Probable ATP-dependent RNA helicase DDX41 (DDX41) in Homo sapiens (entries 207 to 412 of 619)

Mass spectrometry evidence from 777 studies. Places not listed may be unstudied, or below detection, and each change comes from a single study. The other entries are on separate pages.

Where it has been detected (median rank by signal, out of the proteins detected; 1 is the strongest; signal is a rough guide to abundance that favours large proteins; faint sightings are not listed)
- gastric cancer cell lines  rank 2600 of 7500 (1 study)
- iPSC-derived astrocytes (Homo sapiens with JC polyomavirus)  rank 2600 of 7600 (1 study)
- peripheral blood mononuclear cells  rank 2300 of 5900 (3 studies, 980 to 2900)
- HCT116 cells  rank 2300 of 5800 (27 studies, middle half 1900 to 2500)
- mobilized peripheral blood CD34+ cells  rank 2800 of 8300 (1 study)
- TT cells  rank 2700 of 8100 (1 study)
- lentoid bodies  rank 2800 of 8700 (1 study)
- HEK293 Flp-In cells  rank 2800 of 8400 (1 study)
- SK-MEL-2 cells  rank 2500 of 6600 (1 study)
- HT-1080 cells  rank 2800 of 8500 (2 studies, 2500 to 3100)
- AsPC-1 cells  rank 2200 of 5300 (2 studies, 2200 to 2300)
- U-87 MG cells  rank 2700 of 7900 (2 studies, 2700 to 2800)
- OE33 cells  rank 2300 of 5500 (1 study)
- 1BR3-hTERT cells  rank 2700 of 7400 (1 study)
- CD4+CCR6+ T cells  rank 2200 of 5000 (1 study)
- HD-MB03 cells  rank 2000 of 4300 (2 studies, 1400 to 2700)
- PL-21 cells  rank 2400 of 5700 (1 study)
- NT2-D1 cells  rank 2200 of 4800 (1 study)
- neural stem cells  rank 2900 of 8400 (2 studies, 2600 to 3200)
- mammary xenograft tumor (Homo sapiens with Mus musculus)  rank 2800 of 8100 (1 study)
- KMS-34 cells  rank 2100 of 4700 (1 study)
- H460 cells  rank 2200 of 4800 (2 studies, 1900 to 2500)
- KM12C cells  rank 2600 of 6800 (1 study)
- HMy2.C1R cells  rank 2800 of 7700 (1 study)
- JJN-3 cells  rank 2900 of 8400 (1 study)
- EOL-1 cells  rank 2400 of 5900 (1 study)
- Capan-2 cells  rank 2200 of 4900 (1 study)
- leukemic stem/progenitor cells  rank 2800 of 7800 (1 study)
- tumor  rank 2500 of 6200 (1 study)
- hTERT RPE-1 cells  rank 2700 of 7100 (3 studies, 1600 to 3300)
- SCC13 cells  rank 2100 of 4400 (1 study)
- breast  rank 2500 of 5900 (1 study)
- NB4 cells  rank 2500 of 6000 (1 study)
- OVCAR-8 cells  rank 2600 of 6300 (2 studies, 2200 to 2900)
- induced neurons  rank 2800 of 7600 (3 studies, 2300 to 2900)
- HFF-1 cells  rank 2800 of 7200 (2 studies, 2700 to 2800)
- UPMD2 cells  rank 1800 of 3200 (1 study)
- pancreatic neuroendocrine neoplasm  rank 2700 of 7000 (1 study)
- Burkitt lymphoma tumor  rank 2300 of 4900 (1 study)
- JHOC-5 cells  rank 2700 of 6900 (2 studies, 2500 to 2900)
- PNT1A cells  rank 2400 of 5300 (1 study)
- HEK293T cells (Homo sapiens with Severe acute respiratory syndrome coronavirus 2)  rank 2400 of 5200 (1 study)
- U251 cells  rank 2400 of 5400 (3 studies, 2400 to 3100)
- RC-K8 cells  rank 2900 of 7800 (1 study)
- VL-17A cells  rank 2600 of 6100 (1 study)
- SK-HEP-1 cells  rank 2000 of 3600 (1 study)
- MOLM-13 cells  rank 2500 of 5800 (3 studies, 2300 to 2700)
- RS4;11 cells  rank 2500 of 5800 (1 study)
- Caco-2 cells (Homo sapiens with Severe acute respiratory syndrome coronavirus 2)  rank 2300 of 5100 (4 studies, 1900 to 2800)
- DLD-1 cells  rank 2200 of 4600 (7 studies, 1400 to 2500)
- skin fibroblasts  rank 2300 of 5100 (4 studies, 1200 to 5400)
- OCI-AML5 cells  rank 2500 of 5900 (1 study)
- RCC4 cells  rank 2600 of 6300 (1 study)
- mesenchymal stem cells  rank 2700 of 6900 (2 studies, 2100 to 3300)
- peripheral blood leukocytes  rank 2100 of 4100 (1 study)
- Kasumi-1 cells  rank 2200 of 4500 (3 studies, 1900 to 2400)
- HFFF-TERT fibroblasts  rank 2800 of 6900 (2 studies, 2400 to 3100)
- C3A cells  rank 2000 of 3400 (1 study)
- MEG-01 cells  rank 2800 of 7300 (2 studies, 2200 to 3500)
- cerebral organoids  rank 2800 of 7200 (4 studies, 1700 to 3900)
- acute myeloid leukemia cells  rank 2200 of 4300 (1 study)
- osteoblasts  rank 2800 of 7100 (1 study)
- HCT-15 cells  rank 2500 of 5400 (1 study)
- HFFF-TERT fibroblasts (Homo sapiens with Vaccinia virus)  rank 2800 of 6900 (2 studies, 2500 to 3100)
- SIG-M5 cells  rank 2600 of 5800 (1 study)
- Caco-2 cells  rank 2400 of 4900 (4 studies, 1900 to 3000)
- NCI-H1650 cells  rank 2000 of 3300 (1 study)
- Hs 578T cells  rank 2500 of 5600 (2 studies, 1800 to 3300)
- endometrium  rank 2100 of 4000 (1 study)
- P12-ICHIKAWA cells  rank 2000 of 3300 (1 study)
- AML blasts  rank 2400 of 5000 (1 study)
- SD-1 cells  rank 2600 of 5700 (1 study)
- colon cancer cells  rank 2700 of 6100 (1 study)
- HSB-2 cells  rank 2000 of 3300 (1 study)
- A431/CCKBR cells  rank 2000 of 3500 (1 study)
- ALL-SIL cells  rank 2000 of 3300 (1 study)
- RH36 cells  rank 2200 of 4300 (1 study)
- HFF-1 cells (Homo sapiens with Human betaherpesvirus 5)  rank 2500 of 5100 (1 study)
- OVSAHO cells  rank 2400 of 5000 (1 study)
- MV4-11 cells  rank 2700 of 6300 (6 studies, 1700 to 3100)
- SEM cells  rank 3100 of 8100 (1 study)
- A549 cells (Homo sapiens with Influenza B virus)  rank 2500 of 5300 (1 study)
- HepG2 cells  rank 2800 of 6700 (17 studies, middle half 2100 to 2900)
- skin tumor  rank 2800 of 6500 (1 study)
- SF188 cells  rank 1800 of 2800 (1 study)
- neural progenitor cells  rank 3000 of 7300 (3 studies, 1900 to 3000)
- kidney  rank 2800 of 6400 (1 study)
- foreskin fibroblasts  rank 3000 of 7200 (1 study)
- SaOS-2 cells  rank 2600 of 5400 (2 studies, 1900 to 3200)
- skin-derived mast cells  rank 2200 of 4100 (1 study)
- blood neutrophils  rank 2500 of 5000 (1 study)
- BLM cells  rank 3100 of 7700 (1 study)
- SET-2 cells  rank 2700 of 5900 (1 study)
- HMC3 cells  rank 3200 of 8100 (2 studies)
- dermal microvascular endothelial cells  rank 2900 of 6700 (2 studies, 2600 to 3300)
- SKM-1 cells  rank 2800 of 6000 (1 study)
- 2102Ep cells  rank 2000 of 3200 (1 study)
- bladder cancer cell lines  rank 2500 of 4900 (1 study)
- liver sinusoidal endothelial cells  rank 3000 of 6800 (1 study)
- MFM223 and MDA-MB-231 cells  rank 3000 of 6900 (1 study)
- HEL92.1.7 cells  rank 2700 of 5800 (1 study)
- SK-MEL-147 cells  rank 3200 of 8000 (1 study)
- HGEK-16 gingival keratinocytes  rank 2000 of 3100 (1 study)
- 143B cells  rank 2400 of 4500 (1 study)
- AML cells  rank 2800 of 5800 (4 studies, 1300 to 3400)
- retinal pigment epithelium  rank 3000 of 7100 (1 study)
- KG-1 cells  rank 2800 of 6000 (1 study)
- Panc 10.05 cells  rank 2700 of 5500 (1 study)
- 2-cell embryo  rank 2800 of 6100 (1 study)
- KG-1a cells  rank 2800 of 6000 (1 study)
- HPAC cells  rank 2900 of 6100 (1 study)
- H9 embryonic stem cells  rank 2500 of 4600 (1 study)
- HFFF2 cells  rank 3000 of 6700 (1 study)
- HGEK-16 gingival keratinocytes (Homo sapiens with Aggregatibacter aphrophilus with Aggregatibacter actinomycetemcomitans)  rank 2100 of 3300 (1 study)
- C-28/I2 cells  rank 2300 of 3800 (1 study)
- patient-derived tumoroids  rank 3000 of 6600 (1 study)
- HUVEC  rank 3200 of 7500 (4 studies, 2500 to 4500)
- ME-1 cells  rank 2800 of 5800 (1 study)
- cortical organoids  rank 2600 of 4900 (4 studies, 2300 to 3500)
- A375R cells  rank 2800 of 5600 (1 study)
- valve interstitial cells  rank 3200 of 7600 (1 study)
- LS174T cells  rank 2900 of 6000 (1 study)
- kidney organoids  rank 2300 of 3800 (2 studies, 1700 to 2900)
- DU145 cells  rank 2900 of 6200 (2 studies, 2200 to 3600)
- KM12SM cells  rank 3000 of 6700 (1 study)
- OKF6/TERT1 cells  rank 2400 of 4100 (1 study)
- CD34+ bone marrow cells  rank 2400 of 4100 (1 study)
- skeletal muscle fibers  rank 2100 of 3200 (1 study)
- HGEK-16 gingival keratinocytes (Homo sapiens with Aggregatibacter aphrophilus)  rank 2100 of 3300 (1 study)
- MM.1S cells  rank 2800 of 5900 (7 studies, 1500 to 3300)
- Ewing sarcoma xenograft tumors (Homo sapiens with Mus musculus)  rank 2800 of 5600 (1 study)
- HEK293A cells  rank 2500 of 4400 (1 study)
- low-density neutrophils  rank 2100 of 3200 (1 study)
- MOLT-16 cells  rank 2200 of 3400 (1 study)
- lung adenocarcinoma cells  rank 3200 of 7100 (2 studies, 840 to 5500)
- prostate cancer organoids  rank 3100 of 7100 (1 study)
- IMR-90 cells  rank 3200 of 7500 (1 study)
- medulloblastoma tumor  rank 3400 of 8300 (1 study)
- OMM2.5 cells  rank 2200 of 3400 (1 study)
- AGS cells  rank 2700 of 5300 (3 studies, 2400 to 2900)
- cardiac organoids  rank 3000 of 6600 (1 study)
- HUVEC-CS cells  rank 2900 of 5900 (1 study)
- differentiated neurons  rank 2100 of 3200 (1 study)
- T cells  rank 2500 of 4400 (5 studies, 1800 to 2800)
- hESC-derived organoids  rank 3200 of 7200 (1 study)
- MO3.13 cells  rank 2100 of 3200 (1 study)
- HFFF-TERT fibroblasts (Homo sapiens with human cytomegalovirus)  rank 2900 of 5800 (1 study)
- CuFi-5 cells  rank 2300 of 3700 (1 study)
- 22Rv1 cells  rank 2800 of 5600 (6 studies, 2100 to 3400)
- SK-MEL-239 cells  rank 2600 of 4700 (1 study)
- ovarian tumor  rank 3400 of 8100 (2 studies, 2800 to 4100)
- urothelial tumoroids  rank 2400 of 3800 (1 study)
- iPSC-derived macrophages  rank 3700 of 9100 (1 study)
- colon organoids  rank 3300 of 7500 (1 study)
- HLE-B3 cells  rank 2600 of 4600 (1 study)
- MKL-1 cells (Homo sapiens with Merkel cell polyomavirus)  rank 2400 of 3900 (1 study)
- breast tumor  rank 2700 of 4700 (4 studies, 2000 to 4000)
- HPNE cells  rank 2700 of 4900 (1 study)
- DAOY cells  rank 3300 of 7000 (1 study)
- BJ-5ta cells  rank 3100 of 6400 (1 study)
- CaOV3 cells  rank 2800 of 5000 (1 study)
- Huh7 xenograft tumor (Homo sapiens with Mus musculus)  rank 2600 of 4400 (1 study)
- SK-N-BE(2)-C cells  rank 2700 of 4700 (1 study)
- SW1990 cells  rank 3300 of 7000 (1 study)
- lung  rank 3900 of 9800 (2 studies, 3200 to 4600)
- AMO-1 cells  rank 2900 of 5300 (1 study)
- MRC-5 cells (Homo sapiens with Simian adenovirus Y25 with Severe acute respiratory syndrome coronavirus 2)  rank 3000 of 5900 (1 study)
- BE(2)-C cells  rank 3400 of 7400 (1 study)
- Ewing sarcoma cells  rank 3400 of 7300 (1 study)
- IGROV1 cells  rank 2900 of 5200 (1 study)
- exocrine pancreas  rank 3300 of 6700 (1 study)
- pancreatic islets  rank 3300 of 6900 (1 study)
- activated CD4+ T cells  rank 2400 of 3400 (1 study)
- brain microvascular endothelial cells  rank 3200 of 6500 (2 studies, 2800 to 3700)
- neurons  rank 3000 of 5800 (1 study)
- organotypic epidermis  rank 3300 of 6700 (1 study)
- HepAD38 cells  rank 2700 of 4400 (1 study)
- MRC-5 cells  rank 3100 of 5900 (1 study)
- QBI-293 cells  rank 3400 of 7000 (1 study)
- induced regulatory T cells  rank 2400 of 3500 (1 study)
- anterior lens capsule  rank 3000 of 5500 (1 study)
- THP-1 macrophages  rank 3000 of 5600 (4 studies, 960 to 3100)
- umbilical vein endothelial cells  rank 3200 of 6200 (2 studies, 3100 to 3400)
- iPSC-derived astrocytes  rank 3400 of 6800 (4 studies, 2400 to 4200)
- iPSC-derived endothelial cells  rank 3400 of 6700 (1 study)
- MUTZ-3 cells  rank 2700 of 4200 (1 study)
- EBC-1 cells  rank 3500 of 7100 (1 study)
- WM239A cells  rank 3500 of 7200 (1 study)
- kidney tubulointerstitium  rank 3400 of 6800 (1 study)
- SiHa cells (Homo sapiens with Human papillomavirus type 16)  rank 2600 of 3900 (1 study)
- colorectal tumor  rank 4200 of 10000 (1 study)
- neuroblastoma cells  rank 2600 of 3800 (1 study)
- double-positive cells  rank 3200 of 5800 (1 study)
- monocyte-derived mature dendritic cells  rank 2600 of 3800 (1 study)
- patient-derived glioblastoma cells  rank 2700 of 4100 (1 study)
- iPSC-derived cardiomyocyte differentiation culture  rank 2800 of 4400 (1 study)
- pericytes  rank 3400 of 6500 (1 study)
- HBEC3-KT cells  rank 2900 of 4600 (1 study)
- soleus muscle  rank 3300 of 5800 (1 study)
- WaGa cells (Homo sapiens with Merkel cell polyomavirus)  rank 2800 of 4200 (1 study)
- esophagus  rank 3300 of 5900 (2 studies, 3100 to 3600)
- germinal vesicle oocytes  rank 3400 of 6000 (1 study)
- hepatocytes  rank 3200 of 5200 (2 studies, 3000 to 3300)
- NIH:OVCAR-3 cells  rank 3100 of 4900 (1 study)
- granulosa cells  rank 3400 of 5700 (1 study)
- limbal epithelial stem cells  rank 2800 of 4100 (1 study)